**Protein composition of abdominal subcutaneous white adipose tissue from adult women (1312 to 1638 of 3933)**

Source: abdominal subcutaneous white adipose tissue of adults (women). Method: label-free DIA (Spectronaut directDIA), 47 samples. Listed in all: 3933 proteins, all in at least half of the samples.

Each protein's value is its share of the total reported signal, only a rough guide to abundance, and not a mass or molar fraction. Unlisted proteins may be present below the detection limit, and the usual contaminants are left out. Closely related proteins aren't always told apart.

Guanine nucleotide-binding protein G(i) subunit alpha-2 (GNAI2) [P04899]: 65 ppm; Ceramide transfer protein (CERT1) [Q9Y5P4]: 65 ppm; Iron-sulfur clusters transporter ABCB7, mitochondrial (ABCB7) [O75027]: 65 ppm; Stromal interaction molecule 1 (STIM1) [Q13586]: 65 ppm; COP9 signalosome complex subunit 3 (COPS3) [Q9UNS2]: 64 ppm; NACHT, LRR and PYD domains-containing protein 2 (NLRP2) [Q9NX02]: 64 ppm, found in 43 of 47; U2 small nuclear ribonucleoprotein A' (SNRPA1) [P09661]: 64 ppm, found in 46 of 47; Carbonyl reductase [NADPH] 3 (CBR3) [O75828]: 64 ppm; Fermitin family homolog 3 (FERMT3) [Q86UX7]: 64 ppm; Plakophilin-4 (PKP4) [Q99569]: 64 ppm, found in 46 of 47; Deaminated glutathione amidase (NIT1) [Q86X76]: 64 ppm; Aminopeptidase B (RNPEP) [Q9H4A4]: 64 ppm; Basal cell adhesion molecule (BCAM) [P50895]: 64 ppm; Large ribosomal subunit protein uL23 (RPL23A) [P62750]: 64 ppm; SH3 and multiple ankyrin repeat domains protein 2 (SHANK2) [Q9UPX8]: 64 ppm, found in 42 of 47; Mitogen-activated protein kinase kinase kinase kinase 4 (MAP4K4) [O95819]: 64 ppm; Enoyl-[acyl-carrier-protein] reductase, mitochondrial (MECR) [Q9BV79]: 64 ppm; Cysteine desulfurase (NFS1) [Q9Y697]: 64 ppm; F-actin-capping protein subunit beta (CAPZB) [P47756]: 64 ppm; GTP cyclohydrolase 1 feedback regulatory protein (GCHFR) [P30047]: 64 ppm; (E3-independent) E2 ubiquitin-conjugating enzyme (UBE2O) [Q9C0C9]: 64 ppm; Succinate dehydrogenase [ubiquinone] cytochrome b small subunit, mitochondrial (SDHD) [O14521]: 64 ppm; Golgi reassembly-stacking protein 2 (GORASP2) [Q9H8Y8]: 63 ppm; Lipoamide acyltransferase component of branched-chain alpha-keto acid dehydrogenase complex, mitochondrial (DBT) [P11182]: 63 ppm; Macrophage-capping protein (CAPG) [P40121]: 63 ppm; Protein S100-A6 (S100A6) [P06703]: 63 ppm; Protein kinase C delta type (PRKCD) [Q05655]: 63 ppm; Corrinoid adenosyltransferase MMAB (MMAB) [Q96EY8]: 63 ppm; DNA-dependent protein kinase catalytic subunit (PRKDC) [P78527]: 63 ppm.
Lysosome membrane protein 2 (SCARB2) [Q14108]: 63 ppm; Protein FAM98B (FAM98B) [Q52LJ0]: 63 ppm; Immunoglobulin heavy constant alpha 1 (IGHA1) [P01876]: 63 ppm, found in 32 of 47; Fatty acid CoA ligase Acsl3 (ACSL3) [O95573]: 63 ppm; Peroxiredoxin-4 (PRDX4) [Q13162]: 63 ppm; rRNA 2'-O-methyltransferase fibrillarin (FBL) [P22087]: 63 ppm; Junction plakoglobin (JUP) [P14923]: 63 ppm; Bifunctional coenzyme A synthase (COASY) [Q13057]: 63 ppm; ENSEMBL:ENSBTAP00000018229: 63 ppm, found in 28 of 47; Coatomer subunit beta' (COPB2) [P35606]: 63 ppm; 14-3-3 protein theta (YWHAQ) [P27348]: 63 ppm; Proteasome subunit beta type-1 (PSMB1) [P20618]: 63 ppm, found in 44 of 47; D-glutamate cyclase, mitochondrial (DGLUCY) [Q7Z3D6]: 63 ppm, found in 43 of 47; Insulin-degrading enzyme (IDE) [P14735]: 62 ppm; Isoform of O00469, Procollagen-lysine 5-dioxygenase (PLOD2) [E7ETU9]: 62 ppm; 5'(3')-deoxyribonucleotidase, cytosolic type (NT5C) [Q8TCD5]: 62 ppm; SUN domain-containing protein 2 (SUN2) [Q9UH99]: 62 ppm; WASH complex subunit 5 (WASHC5) [Q12768]: 62 ppm; COMM domain-containing protein 1 (COMMD1) [Q8N668]: 62 ppm, found in 46 of 47; Ribosome maturation protein SBDS (SBDS) [Q9Y3A5]: 62 ppm; Geranylgeranyl transferase type-2 subunit alpha (RABGGTA) [Q92696]: 62 ppm; Endophilin-B2 (SH3GLB2) [Q9NR46]: 62 ppm; Integrin alpha-5 (ITGA5) [P08648]: 62 ppm; Glycerol-3-phosphate phosphatase (PGP) [A6NDG6]: 62 ppm; Queuosine 5'-phosphate N-glycosylase/hydrolase (QNG1) [Q5T6V5]: 62 ppm, found in 46 of 47; Sorting nexin-15 (SNX15) [Q9NRS6]: 62 ppm; Microtubule-associated protein RP/EB family member 2 (MAPRE2) [Q15555]: 62 ppm; LIM domain and actin-binding protein 1 (LIMA1) [Q9UHB6]: 62 ppm; Ragulator complex protein LAMTOR4 (LAMTOR4) [Q0VGL1]: 62 ppm, found in 43 of 47.
DNA repair nuclease/redox regulator APEX1 (APEX1) [P27695]: 62 ppm; Macrophage mannose receptor 1 (MRC1) [P22897]: 62 ppm; Isoform of Q9GZS3, WD_REPEATS_REGION domain-containing protein (WDR61) [H0YN81]: 62 ppm; Nucleoporin p54 (NUP54) [Q7Z3B4]: 62 ppm; Signal transducer and activator of transcription 5A (STAT5A) [P42229]: 62 ppm; Dephospho-CoA kinase domain-containing protein (DCAKD) [Q8WVC6]: 62 ppm; Phosphatidylserine lipase ABHD16A (ABHD16A) [O95870]: 62 ppm; Prostacyclin synthase (PTGIS) [Q16647]: 62 ppm; Kallistatin (SERPINA4) [P29622]: 61 ppm; Transcriptional coactivator YAP1 (YAP1) [P46937]: 61 ppm; Aspartate aminotransferase, cytoplasmic (GOT1) [P17174]: 61 ppm; Serum paraoxonase/arylesterase 1 (PON1) [P27169]: 61 ppm; Interleukin enhancer-binding factor 3 (ILF3) [Q12906]: 61 ppm; Lysozyme C (LYZ) [P61626]: 61 ppm, found in 46 of 47; Transmembrane 9 superfamily member 3 (TM9SF3) [Q9HD45]: 61 ppm; Small ribosomal subunit protein uS19 (RPS15) [P62841]: 61 ppm; ENSG00000244255 readthrough, C3/C5 convertase (ENSG00000244255) [B4E1Z4]: 61 ppm; Isoform of O95394, Phosphoacetylglucosamine mutase (PGM3) [H0Y987]: 61 ppm; Trans-3-hydroxy-L-proline dehydratase (L3HYPDH) [Q96EM0]: 61 ppm; Adenosylhomocysteinase (AHCY) [P23526]: 61 ppm; Alpha-adducin (ADD1) [P35611]: 61 ppm; COP9 signalosome complex subunit 8 (COPS8) [Q99627]: 61 ppm; Ras-related GTP-binding protein C (RRAGC) [Q9HB90]: 61 ppm; KN motif and ankyrin repeat domain-containing protein 2 (KANK2) [Q63ZY3]: 61 ppm; CD81 antigen (CD81) [P60033]: 60 ppm; Exportin-1 (XPO1) [O14980]: 60 ppm; Phosphoribosylformylglycinamidine synthase (PFAS) [O15067]: 60 ppm; Vacuolar protein sorting-associated protein 16 homolog (VPS16) [Q9H269]: 60 ppm; Prolyl endopeptidase (PREP) [P48147]: 60 ppm.
Adenosine 5'-monophosphoramidase HINT3 (HINT3) [Q9NQE9]: 60 ppm; AP-1 complex subunit beta-1 (AP1B1) [Q10567]: 60 ppm; Ubiquilin-1 (UBQLN1) [Q9UMX0]: 60 ppm; TBC1 domain family member 4 (TBC1D4) [O60343]: 60 ppm; Oxaloacetate tautomerase FAHD1, mitochondrial (FAHD1) [Q6P587]: 60 ppm; Carboxymethylenebutenolidase homolog (CMBL) [Q96DG6]: 60 ppm; Small ribosomal subunit protein eS6 (RPS6) [P62753]: 60 ppm; GTPase IMAP family member 4 (GIMAP4) [Q9NUV9]: 60 ppm; Multifunctional procollagen lysine hydroxylase and glycosyltransferase LH3 (PLOD3) [O60568]: 60 ppm; Splicing factor, proline- and glutamine-rich (SFPQ) [P23246]: 60 ppm; 26S proteasome regulatory subunit 10B (PSMC6) [P62333]: 60 ppm; NAD kinase 2, mitochondrial (NADK2) [Q4G0N4]: 60 ppm, found in 34 of 47; V-type proton ATPase catalytic subunit A (ATP6V1A) [P38606]: 60 ppm; Serine protease HTRA1 (HTRA1) [Q92743]: 60 ppm; E3 ubiquitin-protein ligase UBR4 (UBR4) [Q5T4S7]: 60 ppm; Probable serine carboxypeptidase CPVL (CPVL) [Q9H3G5]: 59 ppm, found in 43 of 47; Plexin-A4 (PLXNA4) [Q9HCM2]: 59 ppm; Pigment epithelium-derived factor (SERPINF1) [P36955]: 59 ppm; Raftlin (RFTN1) [Q14699]: 59 ppm; Glycogen debranching enzyme (AGL) [P35573]: 59 ppm; Large ribosomal subunit protein eL33 (RPL35A) [P18077]: 59 ppm; Echinoderm microtubule-associated protein-like 2 (EML2) [O95834]: 59 ppm; ATP synthase F(0) complex subunit e, mitochondrial (ATP5ME) [P56385]: 59 ppm, found in 44 of 47; Platelet glycoprotein Ib beta chain (GP1BB) [P13224]: 59 ppm; Coatomer subunit delta (ARCN1) [P48444]: 59 ppm; Electrogenic aspartate/glutamate antiporter SLC25A12, mitochondrial (SLC25A12) [O75746]: 59 ppm; EGF domain-specific O-linked N-acetylglucosamine transferase (EOGT) [Q5NDL2]: 59 ppm; ARF GTPase-activating protein GIT2 (GIT2) [Q14161]: 59 ppm; E3 ubiquitin-protein ligase NEDD4-like (NEDD4L) [Q96PU5]: 59 ppm.
[Pyruvate dehydrogenase (acetyl-transferring)] kinase isozyme 1, mitochondrial (PDK1) [Q15118]: 59 ppm, found in 46 of 47; Charged multivesicular body protein 3 (CHMP3) [Q9Y3E7]: 58 ppm, found in 46 of 47; ADP-ribosylation factor-like protein 6-interacting protein 1 (ARL6IP1) [Q15041]: 58 ppm; Protein phosphatase methylesterase 1 (PPME1) [Q9Y570]: 58 ppm; Guanylate kinase (GUK1) [Q16774]: 58 ppm; Asparagine--tRNA ligase, cytoplasmic (NARS1) [O43776]: 58 ppm, found in 46 of 47; cAMP-dependent protein kinase type II-alpha regulatory subunit (PRKAR2A) [P13861]: 58 ppm; Nuclear inhibitor of protein phosphatase 1 (PPP1R8) [Q12972]: 58 ppm, found in 45 of 47; Glyoxalase domain-containing protein 4 (GLOD4) [Q9HC38]: 58 ppm; Casein kinase II subunit beta (CSNK2B) [P67870]: 58 ppm; Ubiquitin-fold modifier-conjugating enzyme 1 (UFC1) [Q9Y3C8]: 58 ppm; Cartilage intermediate layer protein 1 (CILP) [O75339]: 58 ppm, found in 43 of 47; Acylglycerol kinase, mitochondrial (AGK) [Q53H12]: 58 ppm; 2-iminobutanoate/2-iminopropanoate deaminase (RIDA) [P52758]: 58 ppm, found in 44 of 47; Galectin-related protein (LGALSL) [Q3ZCW2]: 58 ppm; Microtubule-associated protein RP/EB family member 1 (MAPRE1) [Q15691]: 58 ppm; TBC1 domain family member 24 (TBC1D24) [Q9ULP9]: 58 ppm; Immunoglobulin heavy variable 3-7 (IGHV3-7) [P01780]: 58 ppm, found in 43 of 47; Constitutive coactivator of PPAR-gamma-like protein 1 (FAM120A) [Q9NZB2]: 58 ppm; Cytosolic phospholipase A2 (PLA2G4A) [P47712]: 58 ppm; Immunoglobulin J chain (JCHAIN) [P01591]: 58 ppm, found in 46 of 47; Serine/threonine-protein phosphatase 5 (PPP5C) [P53041]: 57 ppm; m7GpppX diphosphatase (DCPS) [Q96C86]: 57 ppm; Metaxin-2 (MTX2) [O75431]: 57 ppm; Glutamate--cysteine ligase regulatory subunit (GCLM) [P48507]: 57 ppm; Inosine triphosphate pyrophosphatase (ITPA) [Q9BY32]: 57 ppm; G protein-coupled receptor kinase 3 (GRK3) [P35626]: 57 ppm, found in 46 of 47; Switch-associated protein 70 (SWAP70) [Q9UH65]: 57 ppm; Cullin-4A (CUL4A) [Q13619]: 57 ppm.
L-aminoadipate-semialdehyde dehydrogenase-phosphopantetheinyl transferase (AASDHPPT) [Q9NRN7]: 57 ppm; Podocan (PODN) [Q7Z5L7]: 57 ppm; Thymidylate kinase (DTYMK) [P23919]: 57 ppm; Ran-specific GTPase-activating protein (RANBP1) [P43487]: 57 ppm; Myc box-dependent-interacting protein 1 (BIN1) [O00499]: 57 ppm; NADH dehydrogenase [ubiquinone] 1 alpha subcomplex subunit 12 (NDUFA12) [Q9UI09]: 57 ppm; Glycine amidinotransferase, mitochondrial (GATM) [P50440]: 57 ppm; Gamma-synuclein (SNCG) [O76070]: 57 ppm; Exocyst complex component 7 (EXOC7) [Q9UPT5]: 57 ppm; Metalloreductase STEAP4 (STEAP4) [Q687X5]: 56 ppm, found in 45 of 47; Beta-centractin (ACTR1B) [P42025]: 56 ppm; Synaptosomal-associated protein 23 (SNAP23) [O00161]: 56 ppm; Dynein axonemal heavy chain 7 (DNAH7) [Q8WXX0]: 56 ppm, found in 45 of 47; Ubiquitin recognition factor in ER-associated degradation protein 1 (UFD1) [Q92890]: 56 ppm; Beta-galactosidase (GLB1) [P16278]: 56 ppm; Fructose-1,6-bisphosphatase 1 (FBP1) [P09467]: 56 ppm, found in 46 of 47; Mitochondrial carnitine/acylcarnitine carrier protein (SLC25A20) [O43772]: 56 ppm; Hepatic and glial cell adhesion molecule (HEPACAM) [Q14CZ8]: 56 ppm; Small ribosomal subunit protein bS1m (MRPS28) [Q9Y2Q9]: 56 ppm; Protein farnesyltransferase/geranylgeranyltransferase type-1 subunit alpha (FNTA) [P49354]: 56 ppm; Quinone oxidoreductase (CRYZ) [Q08257]: 56 ppm; DCN1-like protein 1 (DCUN1D1) [Q96GG9]: 56 ppm; Serine/threonine-protein kinase 38-like (STK38L) [Q9Y2H1]: 56 ppm; Biotinidase (BTD) [P43251]: 56 ppm; Dual specificity mitogen-activated protein kinase kinase 2 (MAP2K2) [P36507]: 56 ppm; Coiled-coil domain-containing protein 124 (CCDC124) [Q96CT7]: 56 ppm, found in 46 of 47; Nuclear mitotic apparatus protein 1 (NUMA1) [Q14980]: 56 ppm; Piezo-type mechanosensitive ion channel component 1 (PIEZO1) [Q92508]: 56 ppm; Intercellular adhesion molecule 2 (ICAM2) [P13598]: 56 ppm.
Synemin (SYNM) [O15061]: 56 ppm; Liprin-beta-1 (PPFIBP1) [Q86W92]: 56 ppm; SPARC-like protein 1 (SPARCL1) [Q14515]: 56 ppm; Plasma membrane ascorbate-dependent reductase CYBRD1 (CYBRD1) [Q53TN4]: 56 ppm; Adenylate cyclase type 6 (ADCY6) [O43306]: 56 ppm; RAC-beta serine/threonine-protein kinase (AKT2) [P31751]: 56 ppm; Mth938 domain-containing protein (AAMDC) [Q9H7C9]: 55 ppm; ATP-binding cassette sub-family F member 1 (ABCF1) [Q8NE71]: 55 ppm; Heme-binding protein 1 (HEBP1) [Q9NRV9]: 55 ppm; Disintegrin and metalloproteinase domain-containing protein 10 (ADAM10) [O14672]: 55 ppm; Histone H2B type 1-J (H2BC11/H2BC17/H2BC3/…) [P06899]: 55 ppm, found in 46 of 47; Triacylglycerol hydrolase DDHD2 (DDHD2) [O94830]: 55 ppm; Retinoic acid receptor responder protein 2 (RARRES2) [Q99969]: 55 ppm; Multifunctional methyltransferase subunit TRM112-like protein (TRMT112) [Q9UI30]: 55 ppm; Cytochrome c oxidase subunit 6B1 (COX6B1) [P14854]: 55 ppm; 3-oxoacyl-[acyl-carrier-protein] synthase, mitochondrial (OXSM) [Q9NWU1]: 55 ppm, found in 46 of 47; Vitamin K-dependent protein S (PROS1) [P07225]: 55 ppm; Delta(14)-sterol reductase LBR (LBR) [Q14739]: 55 ppm, found in 45 of 47; Type 2 phosphatidylinositol 4,5-bisphosphate 4-phosphatase (PIP4P2) [Q8N4L2]: 55 ppm, found in 42 of 47; Ribose-phosphate pyrophosphokinase 1 (PRPS1) [P60891]: 55 ppm; V-type proton ATPase subunit B, brain isoform (ATP6V1B2) [P21281]: 55 ppm; Serine/arginine-rich splicing factor 7 (SRSF7) [Q16629]: 55 ppm; Proteasome subunit beta type-9 (PSMB9) [P28065]: 55 ppm; CD2-associated protein (CD2AP) [Q9Y5K6]: 55 ppm; Periodic tryptophan protein 1 homolog (PWP1) [Q13610]: 55 ppm, found in 41 of 47; Inosine-5'-monophosphate dehydrogenase 1 (IMPDH1) [P20839]: 54 ppm, found in 46 of 47; Palladin (PALLD) [Q8WX93]: 54 ppm; Nestin (NES) [P48681]: 54 ppm; F-box-like/WD repeat-containing protein TBL1XR1 (TBL1XR1) [Q9BZK7]: 54 ppm.
Isocitrate dehydrogenase [NAD] subunit gamma, mitochondrial (IDH3G) [P51553]: 54 ppm; Receptor-type tyrosine-protein phosphatase C (PTPRC) [P08575]: 54 ppm; Vinexin (SORBS3) [O60504]: 54 ppm; Secreted frizzled-related protein 1 (SFRP1) [Q8N474]: 54 ppm, found in 46 of 47; Protein phosphatase Slingshot homolog 3 (SSH3) [Q8TE77]: 54 ppm; Exocyst complex component 3 (EXOC3) [O60645]: 54 ppm; Electrogenic sodium bicarbonate cotransporter 4 (SLC4A5) [Q9BY07]: 54 ppm, found in 46 of 47; Heterogeneous nuclear ribonucleoproteins C1/C2 (HNRNPC) [P07910]: 54 ppm; Protein Niban 1 (NIBAN1) [Q9BZQ8]: 54 ppm; Glypican-1 (GPC1) [P35052]: 54 ppm, found in 43 of 47; Immunoglobulin kappa variable 3D-20 (IGKV3D-20) [A0A0C4DH25]: 54 ppm, found in 42 of 47; Mitochondrial-processing peptidase subunit alpha (PMPCA) [Q10713]: 54 ppm; Tight junction protein 2 (TJP2) [Q9UDY2]: 54 ppm; Striatin-3 (STRN3) [Q13033]: 54 ppm; Programmed cell death protein 4 (PDCD4) [Q53EL6]: 54 ppm, found in 43 of 47; Atypical kinase COQ8A, mitochondrial (COQ8A) [Q8NI60]: 54 ppm; Drebrin-like protein (DBNL) [Q9UJU6]: 54 ppm; Glucose-6-phosphate 1-dehydrogenase (G6PD) [P11413]: 54 ppm; Uridine 5'-monophosphate synthase (UMPS) [P11172]: 54 ppm; WD40 repeat-containing protein SMU1 (SMU1) [Q2TAY7]: 53 ppm; Deoxyribonuclease TATDN3 (TATDN3) [Q17R31]: 53 ppm, found in 44 of 47; Calponin-3 (CNN3) [Q15417]: 53 ppm; Afamin (AFM) [P43652]: 53 ppm; Large ribosomal subunit protein eL34 (RPL34) [P49207]: 53 ppm, found in 46 of 47; Inorganic pyrophosphatase 2, mitochondrial (PPA2) [Q9H2U2]: 53 ppm; Amyloid beta A4 precursor protein-binding family B member 1-interacting protein (APBB1IP) [Q7Z5R6]: 53 ppm; Ras-related C3 botulinum toxin substrate 1 (RAC1) [P63000]: 53 ppm; Growth factor receptor-bound protein 2 (GRB2) [P62993]: 53 ppm; Adenosine 5'-monophosphoramidase HINT2 (HINT2) [Q9BX68]: 53 ppm.
Band 4.1-like protein 3 (EPB41L3) [Q9Y2J2]: 53 ppm; Ethanolamine-phosphate cytidylyltransferase (PCYT2) [Q99447]: 53 ppm; Glutamate--cysteine ligase catalytic subunit (GCLC) [P48506]: 53 ppm; Protein diaphanous homolog 1 (DIAPH1) [O60610]: 53 ppm; Sec1 family domain-containing protein 1 (SCFD1) [Q8WVM8]: 53 ppm; Dystrobrevin alpha (DTNA) [Q9Y4J8]: 53 ppm; Alkaline phosphatase, tissue-nonspecific isozyme (ALPL) [P05186]: 53 ppm; Clathrin light chain A (CLTA) [P09496]: 53 ppm; Immunoglobulin heavy constant gamma 4 (IGHG4) [P01861]: 53 ppm; IST1 homolog (IST1) [P53990]: 53 ppm; Hydroxyacid-oxoacid transhydrogenase, mitochondrial (ADHFE1) [Q8IWW8]: 53 ppm, found in 46 of 47; Arfaptin-1 (ARFIP1) [P53367]: 53 ppm; V-type proton ATPase 116 kDa subunit a 1 (ATP6V0A1) [Q93050]: 53 ppm; Toll-interacting protein (TOLLIP) [Q9H0E2]: 52 ppm; Beta-adducin (ADD2) [P35612]: 52 ppm; Myosin-11 (MYH11) [P35749]: 52 ppm; Ubiquitin-like protein ISG15 (ISG15) [P05161]: 52 ppm; Erythroid membrane-associated protein (ERMAP) [Q96PL5]: 52 ppm, found in 46 of 47; Transcription factor BTF3 homolog 4 (BTF3L4) [Q96K17]: 52 ppm, found in 46 of 47; Serine/threonine-protein phosphatase 2B catalytic subunit beta isoform (PPP3CB) [P16298]: 52 ppm; Tripartite motif-containing protein 64C (TRIM64C) [A6NLI5]: 52 ppm; NF-kappa-B inhibitor-interacting Ras-like protein 2 (NKIRAS2) [Q9NYR9]: 52 ppm; FAD synthase (FLAD1) [Q8NFF5]: 52 ppm, found in 46 of 47; Protein NDRG3 (NDRG3) [Q9UGV2]: 52 ppm, found in 44 of 47; NAD(P)H-hydrate epimerase (NAXE) [Q8NCW5]: 52 ppm; Periplakin (PPL) [O60437]: 52 ppm; Splicing factor 3A subunit 3 (SF3A3) [Q12874]: 52 ppm; Histone H2A.Z (H2AZ1/H2AZ2) [P0C0S5]: 52 ppm; Cytoskeleton-associated protein 4 (CKAP4) [Q07065]: 52 ppm.
Histone H1.10 (H1-10) [Q92522]: 52 ppm; Peptidyl-prolyl cis-trans isomerase FKBP5 (FKBP5) [Q13451]: 52 ppm; Signal transducing adapter molecule 2 (STAM2) [O75886]: 51 ppm; Serine/threonine-protein kinase Nek7 (NEK7) [Q8TDX7]: 51 ppm; Ubiquitin-conjugating enzyme E2 D3 (UBE2D3/UBE2D2) [P61077]: 51 ppm, found in 46 of 47; ATP-dependent (S)-NAD(P)H-hydrate dehydratase (NAXD) [Q8IW45]: 51 ppm; Afadin (AFDN) [P55196]: 51 ppm; GMP reductase 2 (GMPR2) [Q9P2T1]: 51 ppm; Mannose-1-phosphate guanylyltransferase catalytic subunit beta (GMPPB) [Q9Y5P6]: 51 ppm; Bcl2-associated agonist of cell death (BAD) [Q92934]: 51 ppm; Echinoderm microtubule-associated protein-like 3 (EML3) [Q32P44]: 51 ppm; GPI-anchor transamidase component PIGT (PIGT) [Q969N2]: 51 ppm; Plastin-2 (LCP1) [P13796]: 51 ppm; Arginase-1 (ARG1) [P05089]: 51 ppm; Thrombospondin-4 (THBS4) [P35443]: 51 ppm, found in 46 of 47; Atrial natriuretic peptide receptor 3 (NPR3) [P17342]: 51 ppm, found in 41 of 47; Phosphoribosyl pyrophosphate synthase-associated protein 2 (PRPSAP2) [O60256]: 51 ppm; Dolichyl-diphosphooligosaccharide--protein glycosyltransferase 48 kDa subunit (DDOST) [P39656]: 51 ppm; Prostaglandin G/H synthase 1 (PTGS1) [P23219]: 51 ppm; Vasodilator-stimulated phosphoprotein (VASP) [P50552]: 51 ppm; TOM1-like protein 2 (TOM1L2) [Q6ZVM7]: 51 ppm; Ferrochelatase, mitochondrial (FECH) [P22830]: 51 ppm; Aldo-keto reductase family 1 member A1 (AKR1A1) [P14550]: 50 ppm; Receptor expression-enhancing protein 5 (REEP5) [Q00765]: 50 ppm, found in 46 of 47; Delta-sarcoglycan (SGCD) [Q92629]: 50 ppm; RuvB-like 2 (RUVBL2) [Q9Y230]: 50 ppm; DAZ-associated protein 1 (DAZAP1) [Q96EP5]: 50 ppm, found in 46 of 47; Protein Niban 2 (NIBAN2) [Q96TA1]: 50 ppm; Diacylglycerol O-acyltransferase 1 (DGAT1) [O75907]: 50 ppm.
Nuclear pore glycoprotein p62 (NUP62) [P37198]: 50 ppm, found in 46 of 47; Crk-like protein (CRKL) [P46109]: 50 ppm; Dynactin subunit 6 (DCTN6) [O00399]: 50 ppm; Interleukin enhancer-binding factor 2 (ILF2) [Q12905]: 50 ppm; Large ribosomal subunit protein eL18 (RPL18) [Q07020]: 50 ppm; Schlafen family member 5 (SLFN5) [Q08AF3]: 50 ppm; Uveal autoantigen with coiled-coil domains and ankyrin repeats (UACA) [Q9BZF9]: 50 ppm; Alcohol dehydrogenase 1C (ADH1C) [P00326]: 50 ppm, found in 35 of 47; Serine/threonine-protein kinase Nek9 (NEK9) [Q8TD19]: 50 ppm; UBX domain-containing protein 6 (UBXN6) [Q9BZV1]: 50 ppm, found in 46 of 47; Isoform of P56537, Eukaryotic translation initiation factor 6 (EIF6) [B7ZBH1]: 50 ppm; NBAS subunit of NRZ tethering complex (NBAS) [A2RRP1]: 50 ppm; Leiomodin-1 (LMOD1) [P29536]: 50 ppm; Coagulation factor XII (F12) [P00748]: 50 ppm, found in 46 of 47; Serine/threonine-protein kinase WNK1 (WNK1) [Q9H4A3]: 50 ppm; Lipoprotein lipase (LPL) [P06858]: 50 ppm, found in 46 of 47; Lysosomal Pro-X carboxypeptidase (PRCP) [P42785]: 50 ppm; Dihydroorotate dehydrogenase (quinone), mitochondrial (DHODH) [Q02127]: 50 ppm; Contactin-associated protein-like 2 (CNTNAP2) [Q9UHC6]: 50 ppm, found in 43 of 47; Versican core protein (VCAN) [P13611]: 49 ppm; COP9 signalosome complex subunit 2 (COPS2) [P61201]: 49 ppm; Transmembrane emp24 domain-containing protein 4 (TMED4) [Q7Z7H5]: 49 ppm; Plexin-B2 (PLXNB2) [O15031]: 49 ppm; Succinate dehydrogenase cytochrome b560 subunit, mitochondrial (SDHC) [Q99643]: 49 ppm, found in 46 of 47; CB1 cannabinoid receptor-interacting protein 1 (CNRIP1) [Q96F85]: 49 ppm; Coiled-coil domain-containing protein 25 (CCDC25) [Q86WR0]: 49 ppm; Poly(U)-binding-splicing factor PUF60 (PUF60) [Q9UHX1]: 49 ppm; Stromal membrane-associated protein 2 (SMAP2) [Q8WU79]: 49 ppm, found in 46 of 47; Dipeptidyl peptidase 4 (DPP4) [P27487]: 49 ppm, found in 43 of 47.
Small ribosomal subunit protein uS10 (RPS20) [P60866]: 49 ppm; UDP-glucose 6-dehydrogenase (UGDH) [O60701]: 49 ppm; Sushi domain-containing protein 2 (SUSD2) [Q9UGT4]: 49 ppm, found in 46 of 47; Large ribosomal subunit protein uL29m (MRPL47) [Q9HD33]: 49 ppm; Serine/arginine-rich splicing factor 1 (SRSF1) [Q07955]: 49 ppm; Rho GTPase-activating protein 17 (ARHGAP17) [Q68EM7]: 49 ppm, found in 46 of 47; BOS complex subunit NCLN (NCLN) [Q969V3]: 49 ppm; Kinesin light chain 2 (KLC2) [Q9H0B6]: 49 ppm.